Title: LRRN4 C-terminal-like protein (LRRN4CL) in Homo sapiens

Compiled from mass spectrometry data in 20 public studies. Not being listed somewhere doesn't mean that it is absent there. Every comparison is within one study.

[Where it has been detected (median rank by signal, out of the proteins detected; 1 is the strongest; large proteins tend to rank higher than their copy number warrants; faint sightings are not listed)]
  dermal fibroblasts — rank 1100 of 6400 (3 studies, 920 to 2600)
  skeletal muscle myotubes — rank 990 of 3600 (1 study)
  92-1 cells — rank 1100 of 2900 (1 study)
  synovial fibroblasts — rank 1800 of 6000 (1 study)
  UPMD2 cells — rank 1700 of 3200 (1 study)
  UPMM2 cells — rank 1900 of 3000 (1 study)
  thoracic aorta — rank 2900 of 6800 (1 study)
  UPMM3 cells — rank 2200 of 3200 (1 study)
  valve interstitial cells — rank 3400 of 7600 (1 study)
  skin — rank 2500 of 3700 (1 study)
  gingival fibroblasts (Homo sapiens with Human alphaherpesvirus 1) — rank 3300 of 5200 (1 study)
  DKFZ-BT66 cells — rank 3800 of 5700 (1 study)
  breast — rank 4900 of 7300 (1 study)

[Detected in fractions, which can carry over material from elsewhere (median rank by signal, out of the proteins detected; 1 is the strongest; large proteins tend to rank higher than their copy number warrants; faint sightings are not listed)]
  adipocytes, mitochondria — rank 600 of 2000 (1 study)

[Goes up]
  6 Gy irradiation (48 h) vs untreated, in PBRM1 knockout cells, in human 1BR3-hTERT immortalized fibroblasts: 4-fold (n=2)
  conversion into adipocyte-like cells vs non-converted fibroblasts, in normal human dermal fibroblasts cultured in vitro: 5.1-fold (n=6)
  rosiglitazone vs solvent control, in adipocytes differentiated in culture from stromal vascular fraction cells of human subcutaneous adipose tissue: 37-fold (n=7)
  differentiation day 3 (72 h) vs proliferating myoblasts (day -1), in immortalized human KM155C25 skeletal muscle satellite cells: 1.4-fold (n=3)
  differentiation day 4 (96 h) vs proliferating myoblasts (day -1), in immortalized human KM155C25 skeletal muscle satellite cells: 1.5-fold (n=3)
  day 10 vs day 1 of differentiation, without IGF1, in primary human myotubes differentiated in culture from skeletal muscle myoblasts in serum-free medium: 4-fold (n=4)
  rosiglitazone vs DMSO (4 days), in in vitro differentiated human SGBS adipocytes: 1.9-fold (n=4)
  10 µM TBBPS vs DMSO (4 days), in in vitro differentiated human SGBS adipocytes: 2-fold (n=4)
  rosiglitazone vs DMSO (8 days), in in vitro differentiated human SGBS adipocytes: 2-fold (n=3)
  10 µM TBBPS vs DMSO (8 days), in in vitro differentiated human SGBS adipocytes: 2.2-fold (n=4); this study has 2 more such comparisons

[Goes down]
  triple-negative breast tumor vs matched adjacent non-tumor tissue, in surgically resected breast tissue from patients with triple-negative breast cancer: 3.1-fold (n=9)
  vaccinia virus infection (18 h) vs mock, in human HFFF-TERT fibroblasts, cell-surface glycoprotein enrichment: 1.7-fold (n=2)
  iPSC 201B7 vs parental dermal fibroblasts, in human induced pluripotent stem cells 201B7 vs human dermal fibroblasts HDF1388 in culture: quantified only in Fibroblasts (n=3)
  IGF1 supplementation vs none, day 9 of differentiation, in primary human myotubes differentiated in culture from skeletal muscle myoblasts in serum-free medium: 1.5-fold (n=4)
  IGF1 supplementation vs none, day 10 of differentiation, in primary human myotubes differentiated in culture from skeletal muscle myoblasts in serum-free medium: 2.2-fold (n=4)

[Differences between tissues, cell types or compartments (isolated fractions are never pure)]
  fibroblast-like synoviocytes vs mesenchymal stromal cells, in Homo sapiens: 25-fold higher (n=5)